COP9 signalosome complex subunit 4 (5572643) in Aedes aegypti

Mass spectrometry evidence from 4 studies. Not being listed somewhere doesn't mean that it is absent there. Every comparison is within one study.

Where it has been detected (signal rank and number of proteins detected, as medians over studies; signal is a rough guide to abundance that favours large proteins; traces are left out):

testis (Aedes aegypti with Wolbachia pipientis) — no. 420 of 2400 (1 study)
Aag-2 cells (Aedes aegypti with Chikungunya virus) — no. 510 of 1300 (1 study)
midgut — no. 810 of 2900 (1 study)
Aag-2 cells — no. 570 of 1400 (1 study)
embryo (Aedes aegypti with Wolbachia pipientis) — no. 680 of 1000 (1 study)

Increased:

10 mM hemin for 24 h vs untreated, in whole fourth-instar larvae of Aedes aegypti Rockefeller strain: quantified only in Larvae hemin (n=3)

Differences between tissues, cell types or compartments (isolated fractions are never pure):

early embryo vs testis, in Aedes aegypti: 2.8× lower (n=3)